Rattus norvegicus Fabp1 – Fatty acid-binding protein, liver

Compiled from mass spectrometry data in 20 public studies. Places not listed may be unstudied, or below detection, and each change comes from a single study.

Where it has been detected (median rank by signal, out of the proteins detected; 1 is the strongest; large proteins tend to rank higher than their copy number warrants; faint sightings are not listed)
- primary hepatocytes; no. 2 of 2200 (1 study)
- liver; no. 17 of 3000 (14 studies, middle half 5 to 30)
- liver microtissues; no. 80 of 880 (1 study)
- skeletal muscle; no. 850 of 1700 (1 study)
- colon; no. 1200 of 1800 (1 study)
- lung; no. 1700 of 2700 (1 study)
- heart; no. 2800 of 5200 (2 studies, 2500 to 3100)

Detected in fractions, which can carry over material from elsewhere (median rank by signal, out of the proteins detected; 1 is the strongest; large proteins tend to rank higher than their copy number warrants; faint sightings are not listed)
- primary hepatocytes, culture medium; no. 2 of 720 (1 study)
- liver, microsomes; no. 59 of 5400 (1 study)

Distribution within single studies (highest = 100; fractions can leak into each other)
- liver 100, skeletal muscle 3, lung 1

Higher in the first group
- pork protein diet vs casein diet, in liver of male Sprague-Dawley rats: 1.8x (n=10)

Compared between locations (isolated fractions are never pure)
- brain vs liver, in Rattus norvegicus: 170x lower (n=3)
- kidney vs liver, in Rattus norvegicus: 160x lower (n=3)
- liver vs brain, in Rattus norvegicus: quantified only in liver (n=8, technical repeats)
- testis vs liver, both fresh frozen, in Rattus norvegicus: 19x lower (n=4)